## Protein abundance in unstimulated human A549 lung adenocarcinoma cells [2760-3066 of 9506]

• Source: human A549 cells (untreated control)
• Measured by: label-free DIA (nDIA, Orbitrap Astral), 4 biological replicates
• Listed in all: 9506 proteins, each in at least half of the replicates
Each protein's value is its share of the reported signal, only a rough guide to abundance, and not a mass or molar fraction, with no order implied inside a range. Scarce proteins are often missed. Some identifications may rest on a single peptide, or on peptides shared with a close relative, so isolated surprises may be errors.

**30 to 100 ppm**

| Gene name | Accession | Protein name |
| --- | --- | --- |
| AAMP | Q13685 | Angio-associated migratory cell protein |
| ABI1 | Q8IZP0 | Abl interactor 1 |
| ABLIM1 | O14639 | Actin-binding LIM protein 1 |
| ACADSB | P45954 | Short/branched chain specific acyl-CoA dehydrogenase, mitochondrial |
| ACBD5 | Q5T8D3 | Acyl-CoA-binding domain-containing protein 5 |
| ACSF2 | Q96CM8 | Medium-chain acyl-CoA ligase ACSF2, mitochondrial |
| ADAM17 | P78536 | Disintegrin and metalloproteinase domain-containing protein 17 |
| ADPRS | Q9NX46 | ADP-ribosylhydrolase ARH3 |
| AKAP8L | Q9ULX6 | A-kinase anchor protein 8-like |
| ALDH4A1 | P30038 | Delta-1-pyrroline-5-carboxylate dehydrogenase, mitochondrial |
| ALKBH5 | Q6P6C2 | RNA demethylase ALKBH5 |
| ANAPC4 | Q9UJX5 | Anaphase-promoting complex subunit 4 |
| AP3B2 | Q13367 | AP-3 complex subunit beta-2 |
| ARFGAP1 | Q8N6T3 | ADP-ribosylation factor GTPase-activating protein 1 |
| ARFGEF1 | Q9Y6D6 | Brefeldin A-inhibited guanine nucleotide-exchange protein 1 |
| ARL6IP1 | Q15041 | ADP-ribosylation factor-like protein 6-interacting protein 1 |
| ARMCX3 | Q9UH62 | Armadillo repeat-containing X-linked protein 3 |
| ASDURF | L0R819 | ASNSD1 upstream open reading frame protein |
| ASPSCR1 | Q9BZE9 | Tether containing UBX domain for GLUT4 |
| ATG4B | Q9Y4P1 | Cysteine protease ATG4B |
| ATG9A | Q7Z3C6 | Autophagy-related protein 9A |
| AXL | P30530 | Tyrosine-protein kinase receptor UFO |
| BACC1 | Q8IXM2 | BPTF-associated chromatin complex component 1 |
| BCL2L13 | Q9BXK5 | Bcl-2-like protein 13 |
| BOLA1 | Q9Y3E2 | BolA-like protein 1 |
| BPNT2 | Q9NX62 | Golgi-resident adenosine 3',5'-bisphosphate 3'-phosphatase |
| BRD4 | O60885 | Bromodomain-containing protein 4 |
| CCDC93 | Q567U6 | Coiled-coil domain-containing protein 93 |
| CCNK | O75909 | Cyclin-K |
| CD2BP2 | O95400 | CD2 antigen cytoplasmic tail-binding protein 2 |
| CDC42BPB | Q9Y5S2 | Serine/threonine-protein kinase MRCK beta |
| CDK12 | Q9NYV4 | Cyclin-dependent kinase 12 |
| CDK5RAP3 | Q96JB5 | CDK5 regulatory subunit-associated protein 3 |
| CEBPB | P17676 | CCAAT/enhancer-binding protein beta |
| CENPF | P49454 | Centromere protein F |
| CEP170 | Q5SW79 | Centrosomal protein of 170 kDa |
| CHD1L | Q86WJ1 | Chromodomain-helicase-DNA-binding protein 1-like |
| CHMP7 | Q8WUX9 | Charged multivesicular body protein 7 |
| CHRAC1 | Q9NRG0 | Chromatin accessibility complex protein 1 |
| CIAO2A | Q9H5X1 | Cytosolic iron-sulfur assembly component 2A |
| CIP2A | Q8TCG1 | Protein CIP2A |
| CLIP1 | P30622 | CAP-Gly domain-containing linker protein 1 |
| CLU | P10909 | Clusterin |
| CMBL | Q96DG6 | Carboxymethylenebutenolidase homolog |
| CNOT2 | Q9NZN8 | CCR4-NOT transcription complex subunit 2 |
| COG6 | Q9Y2V7 | Conserved oligomeric Golgi complex subunit 6 |
| COMMD3 | Q9UBI1 | COMM domain-containing protein 3 |
| COX15 | Q7KZN9 | Heme A synthase COX15 |
| COX6B1 | P14854 | Cytochrome c oxidase subunit 6B1 |
| COX7A2L | O14548 | Cytochrome c oxidase subunit 7A2-like, mitochondrial |
| CRAT | P43155 | Carnitine O-acetyltransferase |
| CRTAP | O75718 | Cartilage-associated protein |
| CTR9 | Q6PD62 | RNA polymerase-associated protein CTR9 homolog |
| CTSZ | Q9UBR2 | Cathepsin Z |
| CUL2 | Q13617 | Cullin-2 |
| CUTC | Q9NTM9 | Copper homeostasis protein cutC homolog |
| CWC15 | Q9P013 | Spliceosome-associated protein CWC15 homolog |
| CXADR | P78310 | Coxsackievirus and adenovirus receptor |
| CYP24A1 | Q07973 | 1,25-dihydroxyvitamin D(3) 24-hydroxylase, mitochondrial |
| DBR1 | Q9UK59 | Lariat debranching enzyme |
| DBT | P11182 | Lipoamide acyltransferase component of branched-chain alpha-keto acid dehydrogenase complex, mitochondrial |
| DCAF13 | Q9NV06 | DDB1- and CUL4-associated factor 13 |
| DCTD | P32321 | Deoxycytidylate deaminase |
| DDRGK1 | Q96HY6 | DDRGK domain-containing protein 1 |
| DDX31 | Q9H8H2 | ATP-dependent DNA helicase DDX31 |
| DDX51 | Q8N8A6 | ATP-dependent RNA helicase DDX51 |
| DERPC | P0CG12 | Decreased expression in renal and prostate cancer protein |
| DHX8 | Q14562 | ATP-dependent RNA helicase DHX8 |
| DIDO1 | Q9BTC0 | Death-inducer obliterator 1 |
| DNAH7 | Q8WXX0 | Dynein axonemal heavy chain 7 |
| DNAJB4 | Q9UDY4 | DnaJ homolog subfamily B member 4 |
| DST | Q03001 | Dystonin |
| DYNC2H1 | Q8NCM8 | Cytoplasmic dynein 2 heavy chain 1 |
| EED | O75530 | Polycomb protein EED |
| EFL1 | Q7Z2Z2 | Elongation factor-like GTPase 1 |
| EGLN1 | Q9GZT9 | Egl nine homolog 1 |
| EHBP1 | Q8NDI1 | EH domain-binding protein 1 |
| ELP2 | Q6IA86 | Elongator complex protein 2 |
| ENOPH1 | Q9UHY7 | Enolase-phosphatase E1 |
| EPB41L3 | Q9Y2J2 | Band 4.1-like protein 3 |
| EPS15 | P42566 | Epidermal growth factor receptor substrate 15 |
| ERGIC3 | Q9Y282 | Endoplasmic reticulum-Golgi intermediate compartment protein 3 |
| EXOC6B | Q9Y2D4 | Exocyst complex component 6B |
| EXOC7 | Q9UPT5 | Exocyst complex component 7 |
| EXOSC1 | Q9Y3B2 | Exosome complex component CSL4 |
| EXOSC2 | Q13868 | Exosome complex component RRP4 |
| FAM91A1 | Q658Y4 | Protein FAM91A1 |
| FKBP5 | Q13451 | Peptidyl-prolyl cis-trans isomerase FKBP5 |
| FKBP8 | Q14318 | Peptidyl-prolyl cis-trans isomerase FKBP8 |
| FOXRED1 | Q96CU9 | FAD-dependent oxidoreductase domain-containing protein 1 |
| FTO | Q9C0B1 | Alpha-ketoglutarate-dependent dioxygenase FTO |
| GABARAPL1 | Q9H0R8 | Gamma-aminobutyric acid receptor-associated protein-like 1 |
| GALE | Q14376 | UDP-glucose 4-epimerase |
| GATAD2A | Q86YP4 | Transcriptional repressor p66-alpha |
| GATAD2B | Q8WXI9 | Transcriptional repressor p66-beta |
| GCDH | Q92947 | Glutaryl-CoA dehydrogenase, mitochondrial |
| GINS3 | Q9BRX5 | DNA replication complex GINS protein PSF3 |
| GINS4 | Q9BRT9 | DNA replication complex GINS protein SLD5 |
| GLMN | Q92990 | Glomulin |
| GMDS | O60547 | GDP-mannose 4,6 dehydratase |
| GPC1 | P35052 | Glypican-1 |
| GSK3A | P49840 | Glycogen synthase kinase-3 alpha |
| GSTM5 | P46439 | Glutathione S-transferase Mu 5 |
| GTF2B | Q00403 | Transcription initiation factor IIB |
| GTF3C1 | Q12789 | General transcription factor 3C polypeptide 1 |
| GTF3C2 | Q8WUA4 | General transcription factor 3C polypeptide 2 |
| GTF3C4 | Q9UKN8 | General transcription factor 3C polypeptide 4 |
| HAVCR1 | Q96D42 | Hepatitis A virus cellular receptor 1 |
| HBS1L | Q9Y450 | HBS1-like protein |
| HCCS | P53701 | Holocytochrome c-type synthase |
| HDAC6 | Q9UBN7 | Protein deacetylase HDAC6 |
| HLTF | Q14527 | Helicase-like transcription factor |
| HMBS | P08397 | Porphobilinogen deaminase |
| HS1BP3 | Q53T59 | HCLS1-binding protein 3 |
| IAH1 | Q2TAA2 | Isoamyl acetate-hydrolyzing esterase 1 homolog |
| IFT27 | Q9BW83 | Intraflagellar transport protein 27 homolog |
| IGFBP4 | P22692 | Insulin-like growth factor-binding protein 4 |
| INTS13 | Q9NVM9 | Integrator complex subunit 13 |
| IRGQ | Q8WZA9 | Immunity-related GTPase family Q protein |
| ITGB4 | P16144 | Integrin beta-4 |
| ITPR3 | Q14573 | Inositol 1,4,5-trisphosphate-gated calcium channel ITPR3 |
| ITPRIP | Q8IWB1 | Inositol 1,4,5-trisphosphate receptor-interacting protein |
| JMJD6 | Q6NYC1 | Bifunctional arginine demethylase and lysyl-hydroxylase JMJD6 |
| KDM3B | Q7LBC6 | Lysine-specific demethylase 3B |
| KGD4 | P82909 | Alpha-ketoglutarate dehydrogenase component 4 |
| KIF23 | Q02241 | Kinesin-like protein KIF23 |
| KIF2C | Q99661 | Kinesin-like protein KIF2C |
| KNTC1 | P50748 | Kinetochore-associated protein 1 |
| KPNA6 | O60684 | Importin subunit alpha-7 |
| L2HGDH | Q9H9P8 | L-2-hydroxyglutarate dehydrogenase, mitochondrial |
| LAMTOR3 | Q9UHA4 | Ragulator complex protein LAMTOR3 |
| LANCL2 | Q9NS86 | LanC-like protein 2 |
| LCLAT1 | Q6UWP7 | Lysocardiolipin acyltransferase 1 |
| LDAH | Q9H6V9 | Lipid droplet-associated hydrolase |
| LEMD2 | Q8NC56 | LEM domain-containing protein 2 |
| LIG3 | P49916 | DNA ligase 3 |
| LIMCH1 | Q9UPQ0 | LIM and calponin homology domains-containing protein 1 |
| LITAF | Q99732 | Lipopolysaccharide-induced tumor necrosis factor-alpha factor |
| LNPK | Q9C0E8 | Endoplasmic reticulum junction formation protein lunapark |
| LSG1 | Q9H089 | Large subunit GTPase 1 homolog |
| LSM1 | O15116 | U6 snRNA-associated Sm-like protein LSm1 |
| LSM5 | Q9Y4Y9 | U6 snRNA-associated Sm-like protein LSm5 |
| LSM8 | O95777 | U6 snRNA-associated Sm-like protein LSm8 |
| LYAR | Q9NX58 | Cell growth-regulating nucleolar protein |
| LYPLA2 | O95372 | Acyl-protein thioesterase 2 |
| LYRM7 | Q5U5X0 | Complex III assembly factor LYRM7 |
| MAP1S | Q66K74 | Microtubule-associated protein 1S |
| MARCHF5 | Q9NX47 | E3 ubiquitin-protein ligase MARCHF5 |
| METTL1 | Q9UBP6 | tRNA (guanine-N(7)-)-methyltransferase |
| METTL3 | Q86U44 | N(6)-adenosine-methyltransferase catalytic subunit METTL3 |
| MINPP1 | Q9UNW1 | Multiple inositol polyphosphate phosphatase 1 |
| MIPEP | Q99797 | Mitochondrial intermediate peptidase |
| MLH1 | P40692 | DNA mismatch repair protein Mlh1 |
| MMUT | P22033 | Methylmalonyl-CoA mutase, mitochondrial |
| MPRIP | Q6WCQ1 | Myosin phosphatase Rho-interacting protein |
| MPZL1 | O95297 | Myelin protein zero-like protein 1 |
| MRM3 | Q9HC36 | rRNA methyltransferase 3, mitochondrial |
| MRPL53 | Q96EL3 | Large ribosomal subunit protein mL53 |
| MRPS11 | P82912 | Small ribosomal subunit protein uS11m |
| MRPS18A | Q9NVS2 | Large ribosomal subunit protein mL66 |
| MRPS24 | Q96EL2 | Small ribosomal subunit protein uS3m |
| MRPS35 | P82673 | Small ribosomal subunit protein mS35 |
| MRPS6 | P82932 | Small ribosomal subunit protein bS6m |
| MTX1 | Q13505 | Metaxin-1 |
| MTX2 | O75431 | Metaxin-2 |
| NARS2 | Q96I59 | Asparaginyl-tRNA synthetase |
| NDUFA6 | P56556 | NADH dehydrogenase [ubiquinone] 1 alpha subcomplex subunit 6 |
| NDUFA7 | O95182 | NADH dehydrogenase [ubiquinone] 1 alpha subcomplex subunit 7 |
| NDUFAF4 | Q9P032 | NADH dehydrogenase [ubiquinone] 1 alpha subcomplex assembly factor 4 |
| NDUFAF7 | Q7L592 | Protein arginine methyltransferase NDUFAF7, mitochondrial |
| NDUFB6 | O95139 | NADH dehydrogenase [ubiquinone] 1 beta subcomplex subunit 6 |
| NELFA | Q9H3P2 | Negative elongation factor A |
| NELFE | P18615 | Negative elongation factor E |
| NFIA | Q12857 | Nuclear factor 1 A-type |
| NFKB2 | Q00653 | Nuclear factor NF-kappa-B p100 subunit |
| NIT1 | Q86X76 | Deaminated glutathione amidase |
| NME3 | Q13232 | Nucleoside diphosphate kinase 3 |
| NME4 | O00746 | Nucleoside diphosphate kinase, mitochondrial |
| NOL6 | Q9H6R4 | Nucleolar protein 6 |
| NOL9 | Q5SY16 | Polynucleotide 5'-hydroxyl-kinase NOL9 |
| NOP14 | P78316 | Nucleolar protein 14 |
| NOP9 | Q86U38 | Nucleolar protein 9 |
| NOSIP | Q9Y314 | Nitric oxide synthase-interacting protein |
| NRBP1 | Q9UHY1 | Nuclear receptor-binding protein |
| NT5C | Q8TCD5 | 5'(3')-deoxyribonucleotidase, cytosolic type |
| NT5E | P21589 | 5'-nucleotidase |
| NUBP2 | Q9Y5Y2 | Cytosolic Fe-S cluster assembly factor NUBP2 |
| NUDT3 | O95989 | Diphosphoinositol polyphosphate phosphohydrolase 1 |
| ORMDL1 | Q9P0S3 | ORM1-like protein 1 |
| OSBPL10 | Q9BXB5 | Oxysterol-binding protein-related protein 10 |
| P3H4 | Q92791 | Endoplasmic reticulum protein SC65 |
| PAK4 | O96013 | Serine/threonine-protein kinase PAK 4 |
| PALM2AKAP2 | Q9Y2D5 | PALM2-AKAP2 fusion protein |
| PARD3 | Q8TEW0 | Partitioning defective 3 homolog |
| PCID2 | Q5JVF3 | PCI domain-containing protein 2 |
| PDCD2L | Q9BRP1 | Programmed cell death protein 2-like |
| PDE6D | O43924 | Retinal rod rhodopsin-sensitive cGMP 3',5'-cyclic phosphodiesterase subunit delta |
| PDPR | Q8NCN5 | Pyruvate dehydrogenase phosphatase regulatory subunit, mitochondrial |
| PGM2 | Q96G03 | Phosphopentomutase |
| PHAX | Q9H814 | Phosphorylated adapter RNA export protein |
| PHPT1 | Q9NRX4 | 14 kDa phosphohistidine phosphatase |
| PIGS | Q96S52 | GPI-anchor transamidase component PIGS |
| PIGT | Q969N2 | GPI-anchor transamidase component PIGT |
| PIK3C2A | O00443 | Phosphatidylinositol 4-phosphate 3-kinase C2 domain-containing subunit alpha |
| PKN1 | Q16512 | Serine/threonine-protein kinase N1 |
| PKN2 | Q16513 | Serine/threonine-protein kinase N2 |
| PLAA | Q9Y263 | Phospholipase A-2-activating protein |
| PLBD2 | Q8NHP8 | Putative phospholipase B-like 2 |
| PLRG1 | O43660 | Pleiotropic regulator 1 |
| PODXL | O00592 | Podocalyxin |
| POLD2 | P49005 | DNA polymerase delta subunit 2 |
| POLR1A | O95602 | DNA-directed RNA polymerase I subunit RPA1 |
| PPFIBP2 | Q8ND30 | Liprin-beta-2 |
| PPM1B | O75688 | Protein phosphatase 1B |
| PPP1R8 | Q12972 | Nuclear inhibitor of protein phosphatase 1 |
| PPP2R2D | Q66LE6 | Serine/threonine-protein phosphatase 2A 55 kDa regulatory subunit B delta isoform |
| PRKAG1 | P54619 | 5'-AMP-activated protein kinase subunit gamma-1 |
| PRKAG2 | Q9UGJ0 | 5'-AMP-activated protein kinase subunit gamma-2 |
| PRP4K | Q13523 | Serine/threonine-protein kinase PRP4 homolog |
| PRRC2A | P48634 | Protein PRRC2A |
| PTPN23 | Q9H3S7 | Tyrosine-protein phosphatase non-receptor type 23 |
| PVR | P15151 | Poliovirus receptor |
| RAB27B | O00194 | Ras-related protein Rab-27B |
| RAB3GAP1 | Q15042 | Rab3 GTPase-activating protein catalytic subunit |
| RAB4A | P20338 | Ras-related protein Rab-4A |
| RAB5IF | Q9BUV8 | GEL complex subunit OPTI |
| RACGAP1 | Q9H0H5 | Rac GTPase-activating protein 1 |
| RBBP9 | O75884 | Serine hydrolase RBBP9 |
| RBM22 | Q9NW64 | Pre-mRNA-splicing factor RBM22 |
| RBM47 | A0AV96 | RNA-binding protein 47 |
| RBMS1 | P29558 | RNA-binding motif, single-stranded-interacting protein 1 |
| RDH14 | Q9HBH5 | Retinol dehydrogenase 14 |
| RIPK1 | Q13546 | Receptor-interacting serine/threonine-protein kinase 1 |
| RMDN1 | Q96DB5 | Regulator of microtubule dynamics protein 1 |
| RNF2 | Q99496 | E3 ubiquitin-protein ligase RING2 |
| RNF20 | Q5VTR2 | E3 ubiquitin-protein ligase BRE1A |
| ROCK1 | Q13464 | Rho-associated protein kinase 1 |
| RP2 | O75695 | Protein XRP2 |
| RPF1 | Q9H9Y2 | Ribosome production factor 1 |
| RTF2 | Q9BY42 | Replication termination factor 2 |
| SCOC | Q9UIL1 | Short coiled-coil protein |
| SEC63 | Q9UGP8 | Translocation protein SEC63 homolog |
| SENP3 | Q9H4L4 | Sentrin-specific protease 3 |
| SEPTIN8 | Q92599 | Septin-8 |
| SETD3 | Q86TU7 | Actin-histidine N-methyltransferase |
| SF3B5 | Q9BWJ5 | Splicing factor 3B subunit 5 |
| SH3PXD2B | A1X283 | SH3 and PX domain-containing protein 2B |
| SHPK | Q9UHJ6 | Sedoheptulokinase |
| SIPA1L3 | O60292 | Signal-induced proliferation-associated 1-like protein 3 |
| SKIC2 | Q15477 | Superkiller complex protein 2 |
| SKIC3 | Q6PGP7 | Superkiller complex protein 3 |
| SLC1A4 | P43007 | Neutral amino acid transporter A |
| SLC25A22 | Q9H936 | Mitochondrial glutamate carrier 1 |
| SLC4A1AP | Q9BWU0 | Kanadaptin |
| SLC7A1 | P30825 | High affinity cationic amino acid transporter 1 |
| SLC7A5P1 | Q8MH63 | Putative L-type amino acid transporter 1-like protein MLAS |
| SLX9 | Q9NSI2 | Ribosome biogenesis protein SLX9 homolog |
| SMARCC2 | Q8TAQ2 | SWI/SNF complex subunit SMARCC2 |
| SMN1 | Q16637 | Survival motor neuron protein |
| SMPD4 | Q9NXE4 | Sphingomyelin phosphodiesterase 4 |
| SNAP23 | O00161 | Synaptosomal-associated protein 23 |
| SNRPC | P09234 | U1 small nuclear ribonucleoprotein C |
| SPAG1 | Q07617 | Sperm-associated antigen 1 |
| SPATS2L | Q9NUQ6 | SPATS2-like protein |
| SPTLC2 | O15270 | Serine palmitoyltransferase 2 |
| SRA1 | Q9HD15 | Steroid receptor RNA activator 1 |
| SRP19 | P09132 | Signal recognition particle 19 kDa protein |
| STAM2 | O75886 | Signal transducing adapter molecule 2 |
| STAMBP | O95630 | STAM-binding protein |
| STRN3 | Q13033 | Striatin-3 |
| STX12 | Q86Y82 | Syntaxin-12 |
| STX4 | Q12846 | Syntaxin-4 |
| STX5 | Q13190 | Syntaxin-5 |
| STXBP2 | Q15833 | Syntaxin-binding protein 2 |
| SUPT6H | Q7KZ85 | Transcription elongation factor SPT6 |
| SUPV3L1 | Q8IYB8 | ATP-dependent RNA helicase SUPV3L1, mitochondrial |
| TACC1 | O75410 | Transforming acidic coiled-coil-containing protein 1 |
| TAOK1 | Q7L7X3 | Serine/threonine-protein kinase TAO1 |
| TBC1D5 | Q92609 | TBC1 domain family member 5 |
| TBK1 | Q9UHD2 | Serine/threonine-protein kinase TBK1 |
| TFB2M | Q9H5Q4 | Dimethyladenosine transferase 2, mitochondrial |
| THOC3 | Q96J01 | THO complex subunit 3 |
| TLN2 | Q9Y4G6 | Talin-2 |
| TMEM256 | Q8N2U0 | Transmembrane protein 256 |
| TMT1B | Q6UX53 | Thiol S-methyltransferase TMT1B |
| TOLLIP | Q9H0E2 | Toll-interacting protein |
| TOM1L1 | O75674 | TOM1-like protein 1 |
| TP53RK | Q96S44 | EKC/KEOPS complex subunit TP53RK |
| TPX2 | Q9ULW0 | Targeting protein for Xklp2 |
| TRMT6 | Q9UJA5 | tRNA (adenine(58)-N(1))-methyltransferase non-catalytic subunit TRM6 |
| TRUB1 | Q8WWH5 | Pseudouridylate synthase TRUB1 |
| TXLNG | Q9NUQ3 | Gamma-taxilin |
| UACA | Q9BZF9 | Uveal autoantigen with coiled-coil domains and ankyrin repeats |
| UBE2C | O00762 | Ubiquitin-conjugating enzyme E2 C |
| UBE2R2 | Q712K3 | Ubiquitin-conjugating enzyme E2 R2 |
| UBE2S | Q16763 | Ubiquitin-conjugating enzyme E2 S |
| UBE3C | Q15386 | Ubiquitin-protein ligase E3C |
| UBE4A | Q14139 | Ubiquitin conjugation factor E4 A |
| UQCR11 | O14957 | Cytochrome b-c1 complex subunit 10 |
| USP47 | Q96K76 | Ubiquitin carboxyl-terminal hydrolase 47 |
| WDR26 | Q9H7D7 | WD repeat-containing protein 26 |
| WDR33 | Q9C0J8 | pre-mRNA 3' end processing protein WDR33 |
| WFIKKN2 | Q8TEU8 | WAP, Kazal, immunoglobulin, Kunitz and NTR domain-containing protein 2 |
| WNK1 | Q9H4A3 | Serine/threonine-protein kinase WNK1 |
| YTHDF2 | Q9Y5A9 | YTH domain-containing family protein 2 |
| ZMYND8 | Q9ULU4 | MYND-type zinc finger-containing chromatin reader ZMYND8 |
| ZNF346 | Q9UL40 | Zinc finger protein 346 |